**Bos taurus Branched-chain-amino-acid aminotransferase, mitochondrial (BCAT2) [Q5EA40]**

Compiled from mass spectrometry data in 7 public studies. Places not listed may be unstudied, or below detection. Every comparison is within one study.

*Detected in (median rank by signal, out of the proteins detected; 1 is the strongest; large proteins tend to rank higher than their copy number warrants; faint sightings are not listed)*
- corpus luteum  no. 300 of 1700 (1 study)
- cumulus cells  no. 440 of 2100 (1 study)
- testis  no. 880 of 4400 (1 study)
- submandibular gland  no. 1200 of 3100 (1 study)
- granulosa cells  no. 1500 of 4100 (1 study)
- myoblasts  no. 2400 of 4800 (1 study)
- kidney  no. 3500 of 5200 (1 study)

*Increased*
- corpus luteum of German Fleckvieh dairy cows | estrous cycle day 8-12 vs day 5-7 | 2.2-fold (n=8)
- primary bovine myoblast lines derived from skeletal muscle and expanded in culture | conventional differentiation medium vs undifferentiated myoblasts in myoblast medium | 2.6-fold (n=2)